# Tb927.8.7950 – Flagellar Member 4 in Trypanosoma brucei

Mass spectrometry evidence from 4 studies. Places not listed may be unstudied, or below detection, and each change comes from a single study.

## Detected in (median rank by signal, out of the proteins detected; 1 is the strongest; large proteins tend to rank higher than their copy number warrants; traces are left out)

- cultured cells [#1200 of 3700 (3 studies, 660 to 1300)]
- bloodstream form [#1300 of 3900 (1 study)]

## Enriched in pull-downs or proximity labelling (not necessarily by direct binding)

- streptavidin pull-downs from Trypanosoma brucei bloodstream forms; CARP3-BirA* proximity labelling vs control: quantified only in CARP3-BirA* (n=3)